## PE O-18:2_20:3

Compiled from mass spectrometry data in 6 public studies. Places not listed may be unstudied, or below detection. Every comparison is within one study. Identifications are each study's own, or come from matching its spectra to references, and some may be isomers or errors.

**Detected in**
- whole body (Haemonchus contortus): 1 study
- tongue (Homo sapiens): 1 study
- A549 cells (Homo sapiens): 1 study
- A549 cells (Homo sapiens with Rickettsia parkeri): 1 study
- adrenal gland (Mus musculus): 1 study
- ear skin (Mus musculus): 1 study
- eye (Mus musculus): 1 study
- hippocampus (Rattus norvegicus): 1 study
- liver (Rattus norvegicus): 1 study
- optic chiasm (Xenopus laevis): 1 study
- optic tectum (Xenopus laevis): 1 study

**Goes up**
- adrenal gland of 8-10 week old male C57BL/6J mice | Fads2 knockout vs wild type | 5.6-fold (n=3)
- ear skin of 8-10 week old male C57BL/6J mice | Fads2 knockout vs wild type | 2.2-fold (n=3)